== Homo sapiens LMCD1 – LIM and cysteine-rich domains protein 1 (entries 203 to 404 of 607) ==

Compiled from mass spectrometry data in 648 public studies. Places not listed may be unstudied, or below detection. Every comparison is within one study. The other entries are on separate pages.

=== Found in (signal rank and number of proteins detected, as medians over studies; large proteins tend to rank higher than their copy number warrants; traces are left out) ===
- SH-SY5Y cells; no. 2600 of 7500 (11 studies, middle half 2200 to 3500)
- DLD-1 cells; no. 2400 of 6600 (5 studies, 2000 to 5800)
- testis; no. 2300 of 5700 (1 study)
- PANC-1 and stellate cell co-culture; no. 1400 of 2200 (1 study)
- meninges; no. 1600 of 2800 (2 studies, 1400 to 1800)
- HMy2.C1R cells; no. 2600 of 7700 (1 study)
- LX-2 cells; no. 2600 of 7300 (2 studies, 1000 to 4100)
- CaOV3 cells; no. 2100 of 5000 (1 study)
- SK-MEL-28 cells; no. 3100 of 11000 (1 study)
- A1847 cells; no. 2000 of 4400 (1 study)
- skin; no. 1900 of 3700 (7 studies, 1400 to 2400)
- colon organoids; no. 2700 of 7500 (1 study)
- exocrine pancreas parenchyma; no. 1500 of 2500 (1 study)
- HCC1937 cells; no. 2000 of 4100 (1 study)
- kidney cortex; no. 2100 of 4600 (2 studies, 1800 to 2500)
- IGROV1 cells; no. 2200 of 5200 (1 study)
- myocardium; no. 1700 of 2800 (1 study)
- teratoma; no. 1800 of 3400 (1 study)
- SGBS preadipocytes; no. 1600 of 2600 (1 study)
- induced pluripotent stem cells; no. 2800 of 7800 (10 studies, middle half 2400 to 3700)
- SK-OV-3 cells; no. 2200 of 4900 (1 study)
- myotubes; no. 1600 of 2500 (3 studies, 1100 to 2800)
- HFF-1 cells (Homo sapiens with Monkeypox virus); no. 1800 of 3000 (1 study)
- melanoma tumor; no. 1700 of 2700 (1 study)
- thyroid gland; no. 2100 of 4100 (2 studies, 1900 to 2200)
- OVCAR-8 cells; no. 2600 of 6300 (2 studies, 1700 to 3400)
- HEL cells; no. 2400 of 5500 (1 study)
- BT-20 cells; no. 2900 of 8100 (1 study)
- melanoma; no. 2800 of 7300 (3 studies, 1600 to 3500)
- epithelial cells; no. 1700 of 2900 (1 study)
- iPSC-derived macrophages; no. 3100 of 9100 (1 study)
- A375 cells; no. 2600 of 6200 (9 studies, middle half 2200 to 3100)
- placenta barrier model; no. 2700 of 7000 (1 study)
- iPSC-derived midbrain dopaminergic neurons; no. 2700 of 6800 (2 studies, 2600 to 2800)
- AC16 cells (Homo sapiens with Severe acute respiratory syndrome coronavirus 2); no. 2200 of 4400 (1 study)
- BT-474 cells; no. 2600 of 6100 (3 studies, 2400 to 3100)
- Purkinje cells; no. 1900 of 3400 (1 study)
- Panc-1 cells; no. 2700 of 6600 (5 studies, 1800 to 3800)
- adrenal gland; no. 2800 of 6900 (2 studies, 1400 to 4200)
- medulloblastoma tumor; no. 3100 of 8300 (1 study)
- pancreatic cancer cell lines; no. 2000 of 3500 (1 study)
- Calu-3 cells (Homo sapiens with Severe acute respiratory syndrome coronavirus 2); no. 2900 of 7400 (4 studies, 800 to 3700)
- JHOC-5 cells; no. 2400 of 5100 (1 study)
- right atrial appendage; no. 2200 of 3900 (1 study)
- SU-DIPGXIII cells; no. 1800 of 2600 (1 study)
- SW480 and SW620 cells; no. 2100 of 3700 (1 study)
- Caki-2 cells; no. 2000 of 3300 (1 study)
- Caki-1 cells; no. 2000 of 3400 (1 study)
- colon; no. 2400 of 4800 (3 studies, 790 to 2600)
- HPAF-II cells; no. 2500 of 4900 (1 study)
- MDA-MB-231 cells; no. 2800 of 6100 (12 studies, middle half 2500 to 3500)
- H1299 cells; no. 3100 of 7500 (2 studies, 2400 to 3800)
- SK-MEL-239 cells; no. 2400 of 4700 (1 study)
- cytotrophoblast progenitor cells; no. 1900 of 2900 (1 study)
- colon submucosa/wall; no. 2000 of 3000 (1 study)
- colon mucosa; no. 2400 of 4600 (2 studies, 2200 to 2700)
- Burkitt lymphoma tumor; no. 2500 of 4900 (1 study)
- meibomian gland carcinoma cells; no. 2200 of 3800 (1 study)
- amniotic fluid cells; no. 1900 of 2700 (1 study)
- H441 cells; no. 3200 of 7700 (2 studies, 2200 to 4200)
- NBL-S cells; no. 2300 of 3900 (1 study)
- jejunal mucosa; no. 2900 of 6400 (1 study)
- K029A cells; no. 2900 of 6300 (1 study)
- colorectal adenoma; no. 2600 of 5200 (2 studies, 2000 to 3300)
- cardiac organoids; no. 3000 of 6600 (1 study)
- exocrine pancreas; no. 2800 of 5800 (2 studies, 2400 to 3200)
- iPSC-derived retinal pigment epithelium; no. 3200 of 7600 (1 study)
- MDA-MB-468 cells; no. 3800 of 11000 (1 study)
- neural stem cells; no. 3400 of 8400 (2 studies, 2700 to 4200)
- ileum; no. 2200 of 3500 (1 study)
- cardiac microtissue; no. 2200 of 3300 (1 study)
- HEL92.1.7 cells; no. 2900 of 5800 (1 study)
- HFF cells infected with parasites (Toxoplasma gondii with Homo sapiens); no. 2400 of 4000 (1 study)
- iPSC-derived cardiac cells; no. 3200 of 6800 (1 study)
- MCF-7 cells; no. 3100 of 6600 (13 studies, middle half 1700 to 3500)
- retinal pigment epithelium; no. 3300 of 7100 (1 study)
- pancreas; no. 3100 of 6200 (3 studies, 2400 to 3500)
- CHME3 cells; no. 2400 of 3800 (1 study)
- neural progenitor cells; no. 3400 of 7500 (2 studies, 1800 to 5000)
- nasal epithelium ALI culture; no. 2600 of 4300 (1 study)
- BT40 cells; no. 2700 of 4600 (1 study)
- GSC456 glioblastoma stem cells; no. 3300 of 7000 (1 study)
- T cells; no. 2900 of 5400 (1 study)
- iPSC-derived neural cells; no. 3600 of 8300 (1 study)
- BT-549 cells; no. 3400 of 7200 (2 studies, 2900 to 3800)
- liver; no. 2800 of 5000 (10 studies, middle half 2600 to 3600)
- kidney organoids; no. 2400 of 3500 (1 study)
- HEK293 Flp-In cells; no. 3700 of 8400 (1 study)
- Flp-In T-REx 293 cells; no. 3600 of 8300 (1 study)
- WM239A cells; no. 3400 of 7200 (1 study)
- nasal epithelium ALI culture (Homo sapiens with Severe acute respiratory syndrome coronavirus 2); no. 2600 of 4300 (1 study)
- temporal artery; no. 2600 of 4200 (1 study)
- honeycomb cyst airway; no. 2400 of 3500 (1 study)
- colorectal cancer organoid cells; no. 2800 of 4700 (2 studies, 1600 to 3900)
- hTERT RPE-1 cells; no. 3400 of 7100 (3 studies, 2300 to 4200)
- endometrium; no. 2600 of 4000 (1 study)
- endothelial colony forming cells; no. 3700 of 8300 (1 study)
- skull bone marrow; no. 2700 of 4300 (1 study)
- hESC-derived organoids; no. 3500 of 7200 (1 study)
- Ewing sarcoma xenograft tumors (Homo sapiens with Mus musculus); no. 3100 of 5600 (1 study)
- SNU-C5 cells (Homo sapiens with Escherichia coli); no. 3900 of 9100 (1 study)
- iPSC-derived dopaminergic neurons; no. 3800 of 8800 (1 study)
- medulloblastoma; no. 3600 of 7700 (2 studies, 3000 to 4200)
- HPAC cells; no. 3200 of 6100 (1 study)
- SUM159PT cells; no. 3400 of 6800 (2 studies, 3000 to 3900)
- QH cells; no. 2500 of 3500 (1 study)
- dental pulp stem cells; no. 2800 of 4400 (1 study)
- aortic smooth muscle cells; no. 3000 of 5300 (1 study)
- LS180 cells; no. 4400 of 11000 (1 study)
- SNU-C5 cells; no. 3700 of 8000 (1 study)
- Caco-2 cells (Homo sapiens with Severe acute respiratory syndrome coronavirus 2); no. 3300 of 6100 (2 studies, 2800 to 3800)
- A2780 cells; no. 3400 of 6300 (2 studies, 1700 to 5000)
- lung microvascular endothelial cells; no. 2900 of 4600 (1 study)
- OVSAHO cells; no. 3000 of 5000 (1 study)
- gingival fibroblasts (Homo sapiens with Human alphaherpesvirus 1); no. 3100 of 5200 (1 study)
- prefrontal cortex; no. 3900 of 8500 (1 study)
- SW480 cells; no. 4000 of 8500 (3 studies, 2700 to 5900)
- HepG2 cells; no. 3800 of 7900 (8 studies, middle half 2600 to 4200)
- GAMG cells; no. 3500 of 6600 (1 study)
- skin tumor; no. 3500 of 6500 (1 study)
- urothelial cells; no. 3800 of 7500 (1 study)
- brainstem; no. 2700 of 4000 (1 study)
- transplanted colon organoids; no. 3600 of 6700 (1 study)
- HUVEC; no. 4100 of 8900 (2 studies, 2400 to 5800)
- cerebral cortex; no. 3400 of 6200 (2 studies, 3000 to 3800)
- Calu-3 cells; no. 3800 of 7400 (2 studies, 3500 to 4000)
- embryonic stem cells; no. 4200 of 9000 (3 studies, 2000 to 6300)
- occipital artery; no. 2900 of 4200 (1 study)
- T-REx-293 cells; no. 3700 of 7100 (2 studies, 3600 to 3800)
- CA1 region of hippocampus; no. 3200 of 5300 (1 study)
- Caco-2 cells; no. 3400 of 5900 (2 studies, 3100 to 3700)
- craniopharyngioma; no. 3200 of 5300 (1 study)
- Ewing sarcoma cells; no. 3800 of 7300 (1 study)
- bile duct; no. 3100 of 4600 (1 study)
- iPSC-derived cardiomyocyte differentiation culture; no. 3000 of 4400 (1 study)
- tonsil; no. 3200 of 5000 (1 study)
- tumor pericytes; no. 3400 of 5600 (1 study)
- UT-7 cells; no. 3500 of 5900 (1 study)
- NCI-H2030 cells; no. 3700 of 6500 (2 studies, 3000 to 4400)
- TIG-3 cells; no. 3800 of 6700 (1 study)
- 1321N1 cells; no. 4800 of 11000 (1 study)
- HFF-1 cells (Homo sapiens with Human betaherpesvirus 5); no. 3300 of 5100 (1 study)
- Flp-In 293 cells; no. 4100 of 7700 (1 study)
- differentiated neural progenitor cells; no. 3600 of 5900 (1 study)
- HEK293 cells; no. 4000 of 7200 (15 studies, middle half 2800 to 4300)
- cancer cell lines; no. 3900 of 6900 (2 studies, 3600 to 4300)
- pluripotent stem cells; no. 3500 of 5600 (1 study)
- TT cells; no. 4300 of 8100 (1 study)
- EGI-1 cells; no. 3600 of 5800 (1 study)
- hippocampus; no. 3400 of 5000 (2 studies, 3200 to 3600)
- NB1 cells; no. 4400 of 8300 (2 studies, 4000 to 4900)
- dermal microvascular endothelial cells; no. 4000 of 6700 (2 studies, 3600 to 4300)
- brain microvascular endothelial cells; no. 3700 of 5900 (2 studies, 2400 to 5000)
- NCI-H1568 cells; no. 4100 of 7200 (1 study)
- VL-17A cells; no. 3900 of 6100 (1 study)
- jejunal enteroids; no. 4100 of 6700 (1 study)
- OECM-1 cells; no. 4100 of 6700 (1 study)
- DU145 cells; no. 3900 of 6000 (1 study)
- LPS141 cells; no. 4200 of 6600 (1 study)
- HFFF-TERT fibroblasts (Homo sapiens with human cytomegalovirus); no. 3900 of 5800 (1 study)
- gastric cancer cell lines; no. 4500 of 7500 (1 study)
- 1BR3-hTERT cells; no. 4400 of 7400 (1 study)
- QBI-293 cells; no. 4300 of 7000 (1 study)
- A375R cells; no. 3900 of 5600 (1 study)
- KG-1a cells; no. 4100 of 6000 (1 study)
- 293T cells; no. 4600 of 7600 (1 study)
- 293T cells (Homo sapiens with Severe acute respiratory syndrome coronavirus 2); no. 4600 of 7600 (1 study)
- enteroids; no. 4300 of 6300 (1 study)
- HEK293T cells; no. 4700 of 7600 (10 studies, middle half 3400 to 5100)
- HCT116 cells; no. 5400 of 9900 (2 studies, 4400 to 6400)
- ovarian clear cell carcinoma cells; no. 4200 of 6100 (1 study)
- prostate cancer organoids; no. 4600 of 7100 (1 study)
- colon goblet cells; no. 4600 of 6800 (1 study)
- PSN1 cells; no. 5300 of 8900 (1 study)
- Huh7 cells (Homo sapiens with Severe acute respiratory syndrome coronavirus 2); no. 4900 of 7600 (1 study)
- blood outgrowth endothelial cells; no. 5200 of 8300 (1 study)
- COR-L24 cells; no. 5400 of 8500 (1 study)
- NCI-H660 cells; no. 5700 of 9500 (1 study)
- BLM cells; no. 5300 of 7700 (1 study)
- glioma stem cells; no. 5700 of 8500 (2 studies, 4800 to 6500)
- liver endothelial cells; no. 5700 of 8400 (1 study)
- cardiac endothelial cells; no. 5700 of 8400 (1 study)
- lymphoma cell lines; no. 6300 of 9100 (1 study)

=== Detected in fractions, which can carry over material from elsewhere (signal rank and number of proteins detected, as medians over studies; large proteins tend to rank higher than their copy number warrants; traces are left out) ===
- aorta, heparin cation exchange peak; no. 80 of 1900 (1 study)
- aorta, whole extract; no. 100 of 1200 (1 study)
- aorta, anion exchange late peak; no. 100 of 1200 (1 study)
- aorta, anion exchange early peak; no. 130 of 1200 (1 study)
- skeletal muscle, mitochondria-enriched fraction; no. 230 of 1100 (1 study)
- pancreatic stellate cells, cell surface; no. 330 of 1800 (1 study)
- iPSC-derived astrocytes, culture medium; no. 500 of 3100 (1 study)
- foreskin fibroblasts, cytoplasm; no. 730 of 5900 (1 study)
- H1299 cells, nuclear inclusions; no. 600 of 3300 (1 study)
- iPSC-derived astrocytes, extracellular vesicles; no. 910 of 3600 (1 study)
- fibroblasts, cytosol; no. 1300 of 6100 (1 study)
- fibroblasts, cytosol (Homo sapiens with Murine respirovirus); no. 1400 of 5900 (1 study)
- HEK293F cells, cytoplasm; no. 1600 of 5700 (1 study)
- engineered vascular tissue, ECM-enriched extract (guanidine); no. 2000 of 7800 (1 study)

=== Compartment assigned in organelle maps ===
- cytosol; U2OS cells, iPSC-CMs, A549 cells

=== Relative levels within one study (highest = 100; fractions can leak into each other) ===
- biliary tract cancer cell lines 100, soft tissue cancer cell lines 99, kidney cancer cell lines 95, breast cancer cell lines 72, down to haematopoietic and lymphoid cancer cell lines 19
- T47D cells 100, HCC1143 cells 100, BT-20 cells 70, MDA-MB-157 cells 60, down to SUM149PT cells 28
- SUM185PE cells 100, MDA-MB-453 cells 44, HCC1937 cells 39, HCC2157 cells 35, down to BT-549 cells 18
- hepatic stellate cells 100, liver sinusoidal endothelial cells 5